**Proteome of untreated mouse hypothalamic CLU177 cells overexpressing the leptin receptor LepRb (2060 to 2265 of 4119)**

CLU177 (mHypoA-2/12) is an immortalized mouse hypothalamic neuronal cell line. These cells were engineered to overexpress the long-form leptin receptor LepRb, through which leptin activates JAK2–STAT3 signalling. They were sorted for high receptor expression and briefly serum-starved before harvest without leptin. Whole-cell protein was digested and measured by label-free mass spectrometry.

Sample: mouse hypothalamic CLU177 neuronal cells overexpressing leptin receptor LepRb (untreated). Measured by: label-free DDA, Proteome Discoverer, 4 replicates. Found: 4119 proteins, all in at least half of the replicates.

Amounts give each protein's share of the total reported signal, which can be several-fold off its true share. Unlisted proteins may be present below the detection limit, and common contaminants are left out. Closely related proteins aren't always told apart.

* Ras-related protein Rab-5A (Rab5a) [Q9CQD1]: 36 ppm
* Nuclear factor 1 C-type (Nfic) [P70255]: 36 ppm
* ATP-dependent RNA helicase DHX30 (Dhx30) [Q99PU8]: 36 ppm
* Transcriptional regulator protein Pur-beta (Purb) [O35295]: 35 ppm
* Serine protease HTRA2, mitochondrial (Htra2) [Q9JIY5]: 35 ppm
* Metalloproteinase inhibitor 3 (Timp3) [P39876]: 35 ppm
* Endoplasmic reticulum membrane protein complex subunit 7 (Emc7) [Q9EP72]: 35 ppm
* WASH complex subunit 1 (Washc1) [Q8VDD8]: 35 ppm
* Large ribosomal subunit protein uL30-like 1 (Rpl7l1) [Q9D8M4]: 35 ppm
* N-alpha-acetyltransferase 20 (Naa20) [P61600]: 35 ppm
* Vacuolar protein sorting-associated protein VTA1 homolog (Vta1) [Q9CR26]: 35 ppm
* Zinc finger CCCH domain-containing protein 11A (Zc3h11a) [Q6NZF1]: 35 ppm
* Phosphatase and actin regulator 4 (Phactr4) [Q501J7]: 35 ppm
* DnaJ homolog subfamily B member 6 (Dnajb6) [O54946]: 35 ppm
* WD repeat domain phosphoinositide-interacting protein 2 (Wipi2) [Q80W47]: 35 ppm
* Heat shock 70 kDa protein 13 (Hspa13) [Q8BM72]: 35 ppm
* U3 small nucleolar ribonucleoprotein protein MPP10 (Mphosph10) [Q810V0]: 35 ppm
* Exosome complex component RRP40 (Exosc3) [Q7TQK4]: 35 ppm
* Alanyl-tRNA editing protein Aarsd1 (Aarsd1) [Q3THG9]: 35 ppm
* Protein LSM12 (Lsm12) [Q9D0R8]: 35 ppm
* Golgi resident protein GCP60 (Acbd3) [Q8BMP6]: 35 ppm
* Endoplasmic reticulum protein SC65 (P3h4) [Q8K2B0]: 35 ppm
* Enolase-phosphatase E1 (Enoph1) [Q8BGB7]: 35 ppm
* Oxysterol-binding protein-related protein 9 (Osbpl9) [A2A8Z1]: 35 ppm
* Dr1-associated corepressor (Drap1) [Q9D6N5]: 35 ppm
* Spastin (Spast) [Q9QYY8]: 34 ppm
* Ubiquitin-conjugating enzyme E2 variant 1 (Ube2v1) [Q9CZY3]: 34 ppm
* DNA polymerase epsilon catalytic subunit A (Pole) [Q9WVF7]: 34 ppm
* Interferon-induced, double-stranded RNA-activated protein kinase (Eif2ak2) [Q03963]: 34 ppm
* Protein canopy homolog 4 (Cnpy4) [Q8BQ47]: 34 ppm
* Oligosaccharyltransferase complex subunit OSTC (Ostc) [Q78XF5]: 34 ppm
* WD repeat-containing protein 75 (Wdr75) [Q3U821]: 34 ppm
* SCY1-like protein 2 (Scyl2) [Q8CFE4]: 34 ppm
* Protein lin-7 homolog C (Lin7c) [O88952]: 34 ppm
* NADH dehydrogenase [ubiquinone] iron-sulfur protein 3, mitochondrial (Ndufs3) [Q9DCT2]: 34 ppm
* Dolichyl-diphosphooligosaccharide--protein glycosyltransferase subunit MAGT1 (Magt1) [Q9CQY5]: 34 ppm
* Signal peptidase complex catalytic subunit SEC11A (Sec11a) [Q9R0P6]: 34 ppm
* Renin receptor (Atp6ap2) [Q9CYN9]: 34 ppm
* Ribosomal RNA small subunit methyltransferase NEP1 (Emg1) [O35130]: 34 ppm
* Phospholipid hydroperoxide glutathione peroxidase GPX4 (Gpx4) [O70325]: 34 ppm
* Aladin (Aaas) [P58742]: 34 ppm
* Follistatin-related protein 1 (Fstl1) [Q62356]: 34 ppm
* Transmembrane 9 superfamily member 4 (Tm9sf4) [Q8BH24]: 34 ppm
* Ubiquitin-conjugating enzyme E2 R1 (Cdc34) [Q8CFI2]: 34 ppm
* Cleavage stimulation factor subunit 3 (Cstf3) [Q99LI7]: 34 ppm
* cAMP-dependent protein kinase type II-beta regulatory subunit (Prkar2b) [P31324]: 34 ppm
* Holocytochrome c-type synthase (Hccs) [P53702]: 34 ppm
* Alpha-aminoadipic semialdehyde dehydrogenase (Aldh7a1) [Q9DBF1]: 34 ppm
* Elongator complex protein 4 (Elp4) [Q9ER73]: 34 ppm
* Interferon-induced transmembrane protein 2 (Ifitm2) [Q99J93]: 34 ppm
* Enoyl-CoA hydratase, mitochondrial (Echs1) [Q8BH95]: 34 ppm
* Putative hydrolase DDAH2 (Ddah2) [Q99LD8]: 34 ppm
* OTU domain-containing protein 4 (Otud4) [B2RRE7]: 34 ppm
* Nuclear factor NF-kappa-B p105 subunit (Nfkb1) [P25799]: 34 ppm
* Bis(5'-nucleosyl)-tetraphosphatase [asymmetrical] (Nudt2) [P56380]: 34 ppm
* Solute carrier family 12 member 4 (Slc12a4) [Q9JIS8]: 34 ppm
* DNA replication complex GINS protein SLD5 (Gins4) [Q99LZ3]: 34 ppm
* Rho guanine nucleotide exchange factor 40 (Arhgef40) [Q3UPH7]: 34 ppm
* Pericentriolar material 1 protein (Pcm1) [Q9R0L6]: 33 ppm
* ERO1-like protein alpha (Ero1a) [Q8R180]: 33 ppm
* Large ribosomal subunit protein uL1m (Mrpl1) [Q99N96]: 33 ppm
* UDP-N-acetylhexosamine pyrophosphorylase (Uap1) [Q91YN5]: 33 ppm
* 3-mercaptopyruvate sulfurtransferase (Mpst) [Q99J99]: 33 ppm
* Hydroxyacyl-coenzyme A dehydrogenase, mitochondrial (Hadh) [Q61425]: 33 ppm
* AP-3 complex subunit sigma-1 (Ap3s1) [Q9DCR2]: 33 ppm
* STE20/SPS1-related proline-alanine-rich protein kinase (Stk39) [Q9Z1W9]: 33 ppm
* SEC23-interacting protein (Sec23ip) [Q6NZC7]: 33 ppm
* Arf-GAP with SH3 domain, ANK repeat and PH domain-containing protein 1 (Asap1) [Q9QWY8]: 33 ppm
* Signal peptidase complex subunit 3 (Spcs3) [Q6ZWQ7]: 33 ppm
* Gamma-soluble NSF attachment protein (Napg) [Q9CWZ7]: 33 ppm
* RalBP1-associated Eps domain-containing protein 1 (Reps1) [O54916]: 33 ppm
* Calcium/calmodulin-dependent protein kinase type 1 (Camk1) [Q91YS8]: 33 ppm
* Jupiter microtubule associated homolog 2 (Jpt2) [Q6PGH2]: 33 ppm
* Uridine-cytidine kinase 1 (Uck1) [P52623]: 33 ppm
* Lysine-specific demethylase 5A (Kdm5a) [Q3UXZ9]: 33 ppm
* RNA-binding protein 42 (Rbm42) [Q91V81]: 33 ppm
* Tricarboxylate transport protein, mitochondrial (Slc25a1) [Q8JZU2]: 33 ppm
* Nucleoporin NUP188 (Nup188) [Q6ZQH8]: 33 ppm
* Bromodomain-containing protein 2 (Brd2) [Q7JJ13]: 33 ppm
* TIP41-like protein (Tiprl) [Q8BH58]: 33 ppm
* Filamin-binding LIM protein 1 (Fblim1) [Q71FD7]: 33 ppm
* Dipeptidyl peptidase 9 (Dpp9) [Q8BVG4]: 33 ppm
* DNA-directed RNA polymerase I subunit RPA1 (Polr1a) [O35134]: 33 ppm
* Ubiquitin carboxyl-terminal hydrolase isozyme L3 (Uchl3) [Q9JKB1]: 33 ppm
* Peptidyl-prolyl cis-trans isomerase H (Ppih) [Q9D868]: 33 ppm
* Rho guanine nucleotide exchange factor 18 (Arhgef18) [Q6P9R4]: 33 ppm
* Transmembrane emp24 domain-containing protein 4 (Tmed4) [Q8R1V4]: 33 ppm
* RNA polymerase II-associated factor 1 homolog (Paf1) [Q8K2T8]: 33 ppm
* Nuclear ubiquitous casein and cyclin-dependent kinase substrate 1 (Nucks1) [Q80XU3]: 33 ppm
* Sphingolipid delta(4)-desaturase DES1 (Degs1) [O09005]: 33 ppm
* Evolutionarily conserved signaling intermediate in Toll pathway, mitochondrial (Ecsit) [Q9QZH6]: 32 ppm
* Glycogenin-1 (Gyg1) [Q9R062]: 32 ppm
* Protein LSM14 homolog A (Lsm14a) [Q8K2F8]: 32 ppm
* Syntaxin-5 (Stx5) [Q8K1E0]: 32 ppm
* Phosphatidylinositol 5-phosphate 4-kinase type-2 gamma (Pip4k2c) [Q91XU3]: 32 ppm
* Pre-mRNA-splicing factor SPF27 (Bcas2) [Q9D287]: 32 ppm
* Sodium/potassium-transporting ATPase subunit beta-1 (Atp1b1) [P14094]: 32 ppm
* Mini-chromosome maintenance complex-binding protein (Mcmbp) [Q8R3C0]: 32 ppm
* Zinc finger protein 706 (Znf706) [Q9D115]: 32 ppm
* Survival of motor neuron-related-splicing factor 30 (Smndc1) [Q8BGT7]: 32 ppm
* Kinesin-like protein KIF20A (Kif20a) [P97329]: 32 ppm
* Integrin-linked kinase-associated serine/threonine phosphatase 2C (Ilkap) [Q8R0F6]: 32 ppm
* Huntingtin-interacting protein 1 (Hip1) [Q8VD75]: 32 ppm
* tRNA (uracil-5-)-methyltransferase homolog A (Trmt2a) [Q8BNV1]: 32 ppm
* Dynein light chain 1, cytoplasmic (Dynll1) [P63168]: 32 ppm
* Tripeptidyl-peptidase 1 (Tpp1) [O89023]: 32 ppm
* Small ribosomal subunit protein uS5m (Mrps5) [Q99N87]: 32 ppm
* Protein unc-119 homolog B (Unc119b) [Q8C4B4]: 32 ppm
* RNA 3'-terminal phosphate cyclase (RtcA) [Q9D7H3]: 32 ppm
* Cytochrome b-c1 complex subunit 8 (Uqcrq) [Q9CQ69]: 32 ppm
* Cytochrome b-c1 complex subunit 7 (Uqcrb) [Q9D855]: 32 ppm
* Methyl-CpG-binding domain protein 3 (Mbd3) [Q9Z2D8]: 31 ppm
* ATP synthase F(0) complex subunit g, mitochondrial (Atp5mg) [Q9CPQ8]: 31 ppm
* Kinesin-like protein KIFC1 (Kifc1) [Q9QWT9]: 31 ppm
* Vacuolar-sorting protein SNF8 (Snf8) [Q9CZ28]: 31 ppm
* Paxillin (Pxn) [Q8VI36]: 31 ppm
* ATP-dependent RNA helicase DDX54 (Ddx54) [Q8K4L0]: 31 ppm
* Aldehyde dehydrogenase family 16 member A1 (Aldh16a1) [Q571I9]: 31 ppm
* THO complex subunit 5 homolog (Thoc5) [Q8BKT7]: 31 ppm
* Dynactin subunit 3 (Dctn3) [Q9Z0Y1]: 31 ppm
* V-type proton ATPase 16 kDa proteolipid subunit c (Atp6v0c) [P63082]: 31 ppm
* Protein arginine methyltransferase NDUFAF7, mitochondrial (Ndufaf7) [Q9CWG8]: 31 ppm
* WD repeat and HMG-box DNA-binding protein 1 (Wdhd1) [P59328]: 31 ppm
* Protein phosphatase 1B (Ppm1b) [P36993]: 31 ppm
* Receptor-type tyrosine-protein phosphatase kappa (Ptprk) [P35822]: 31 ppm
* ER membrane protein complex subunit 8 (Emc8) [O70378]: 31 ppm
* Periodic tryptophan protein 2 homolog (Pwp2) [Q8BU03]: 31 ppm
* Dolichol-phosphate mannosyltransferase subunit 3 (Dpm3) [Q9D1Q4]: 31 ppm
* PRKR-interacting protein 1 (Prkrip1) [Q9CWV6]: 31 ppm
* Alpha-ketoglutarate-dependent dioxygenase FTO (Fto) [Q8BGW1]: 31 ppm
* Ribosome biogenesis protein NSA2 homolog (Nsa2) [Q9CR47]: 31 ppm
* Guanine nucleotide-binding protein subunit alpha-11 (Gna11) [P21278]: 31 ppm
* Ubiquitin carboxyl-terminal hydrolase isozyme L1 (Uchl1) [Q9R0P9]: 31 ppm
* Dolichol-phosphate mannosyltransferase subunit 1 (Dpm1) [O70152]: 31 ppm
* Nuclear pore complex protein Nup88 (Nup88) [Q8CEC0]: 31 ppm
* Ferritin heavy chain (Fth1) [P09528]: 31 ppm
* Lysine-specific demethylase 3B (Kdm3b) [Q6ZPY7]: 31 ppm
* Cytochrome c oxidase subunit 6B1 (Cox6b1) [P56391]: 31 ppm
* Glutathione S-transferase Mu 5 (Gstm5) [P48774]: 31 ppm
* Cholesin (Chlsn) [Q9CXL3]: 31 ppm
* Inhibitor of nuclear factor kappa-B kinase-interacting protein (Ikbip) [Q9DBZ1]: 31 ppm
* Uncharacterized protein C11orf98 homolog (Q9D937): 31 ppm
* ER membrane protein complex subunit 5 (Mmgt1) [Q8K273]: 30 ppm
* LIM and senescent cell antigen-like-containing domain protein 1 (Lims1) [Q99JW4]: 30 ppm
* Glycogen synthase kinase-3 beta (Gsk3b) [Q9WV60]: 30 ppm
* Sterol O-acyltransferase 1 (Soat1) [Q61263]: 30 ppm
* Ras-related protein Rab-8A (Rab8a) [P55258]: 30 ppm
* Complex I assembly factor ACAD9, mitochondrial (Acad9) [Q8JZN5]: 30 ppm
* Ubiquitin-protein ligase E3C (Ube3c) [Q80U95]: 30 ppm
* RNA-binding protein 27 (Rbm27) [Q5SFM8]: 30 ppm
* Caveolin-2 (Cav2) [Q9WVC3]: 30 ppm
* Methylosome protein WDR77 (Wdr77) [Q99J09]: 30 ppm
* E3 ubiquitin-protein ligase RING2 (Rnf2) [Q9CQJ4]: 30 ppm
* A-kinase anchor protein 1, mitochondrial (Akap1) [O08715]: 30 ppm
* Inner nuclear membrane protein Man1 (Lemd3) [Q9WU40]: 30 ppm
* Integrator complex subunit 3 (Ints3) [Q7TPD0]: 30 ppm
* Kinetochore protein NDC80 homolog (Ndc80) [Q9D0F1]: 30 ppm
* Histone-lysine N-methyltransferase EHMT2 (Ehmt2) [Q9Z148]: 30 ppm
* Inositol polyphosphate 1-phosphatase (Inpp1) [P49442]: 30 ppm
* RNA N(6)-adenosine-methyltransferase METTL16 (Mettl16) [Q9CQG2]: 30 ppm
* VPS35 endosomal protein-sorting factor-like (Vps35l) [Q8BWQ6]: 30 ppm
* Splicing factor Cactin (Cactin) [Q9CS00]: 30 ppm
* Enoyl-[acyl-carrier-protein] reductase, mitochondrial (Mecr) [Q9DCS3]: 30 ppm
* Ubiquitin-like protein NEDD8 (Nedd8) [P29595]: 30 ppm
* Tight junction protein 2 (Tjp2) [Q9Z0U1]: 30 ppm
* Sodium- and chloride-dependent taurine transporter (Slc6a6) [O35316]: 29 ppm
* Oxysterol-binding protein 1 (Osbp) [Q3B7Z2]: 29 ppm
* Signal transducer and activator of transcription 3 (Stat3) [P42227]: 29 ppm
* Glucocorticoid receptor (Nr3c1) [P06537]: 29 ppm
* Isoleucine--tRNA ligase, mitochondrial (Iars2) [Q8BIJ6]: 29 ppm
* Focal adhesion kinase 1 (Ptk2) [P34152]: 29 ppm
* Dolichyl-diphosphooligosaccharide--protein glycosyltransferase subunit STT3B (Stt3b) [Q3TDQ1]: 29 ppm
* N-alpha-acetyltransferase 10 (Naa10) [Q9QY36]: 29 ppm
* Polypyrimidine tract-binding protein 3 (Ptbp3) [Q8BHD7]: 29 ppm
* Bromodomain adjacent to zinc finger domain protein 1A (Baz1a) [O88379]: 29 ppm
* Protein PALS2 (Pals2) [Q9JLB0]: 29 ppm
* Coronin-7 (Coro7) [Q9D2V7]: 29 ppm
* Uncharacterized protein FLJ45252 homolog (Q6PIU9): 29 ppm
* DnaJ homolog subfamily C member 3 (Dnajc3) [Q91YW3]: 29 ppm
* Eukaryotic translation initiation factor 1A (Eif1a) [Q60872]: 29 ppm
* Paralemmin-1 (Palm) [Q9Z0P4]: 29 ppm
* E3 ubiquitin-protein ligase RNF213 (Rnf213) [E9Q555]: 29 ppm
* HBS1-like protein (Hbs1l) [Q69ZS7]: 29 ppm
* Low molecular weight phosphotyrosine protein phosphatase (Acp1) [Q9D358]: 29 ppm
* Chromatin assembly factor 1 subunit B (Chaf1b) [Q9D0N7]: 29 ppm
* Protein CUSTOS (Custos) [Q3UY34]: 29 ppm
* Probable E3 ubiquitin-protein ligase IRF2BPL (Irf2bpl) [Q8K3X4]: 29 ppm
* Cytospin-A (Specc1l) [Q2KN98]: 29 ppm
* Protein misato homolog 1 (Msto1) [Q2YDW2]: 29 ppm
* Ubiquilin-4 (Ubqln4) [Q99NB8]: 29 ppm
* Charged multivesicular body protein 5 (Chmp5) [Q9D7S9]: 29 ppm
* UBX domain-containing protein 6 (Ubxn6) [Q99PL6]: 29 ppm
* E3 ubiquitin-protein ligase listerin (Ltn1) [Q6A009]: 29 ppm
* Flavin reductase (NADPH) (Blvrb) [Q923D2]: 29 ppm
* CD109 antigen (Cd109) [Q8R422]: 29 ppm
* Riboflavin kinase (Rfk) [Q8CFV9]: 29 ppm
* Protein regulator of cytokinesis 1 (Prc1) [Q99K43]: 28 ppm
* Rho-related GTP-binding protein RhoG (Rhog) [P84096]: 28 ppm
* Telomere-associated protein RIF1 (Rif1) [Q6PR54]: 28 ppm
* Aurora kinase B (Aurkb) [O70126]: 28 ppm
* Muscleblind-like protein 1 (Mbnl1) [Q9JKP5]: 28 ppm
* 1-phosphatidylinositol 4,5-bisphosphate phosphodiesterase gamma-1 (Plcg1) [Q62077]: 28 ppm
* Ubiquitin carboxyl-terminal hydrolase 19 (Usp19) [Q3UJD6]: 28 ppm
* Vacuolar protein-sorting-associated protein 25 (Vps25) [Q9CQ80]: 28 ppm
* Electron transfer flavoprotein-ubiquinone oxidoreductase, mitochondrial (Etfdh) [Q921G7]: 28 ppm
* X-ray repair cross-complementing protein 6 (Xrcc6) [P23475]: 28 ppm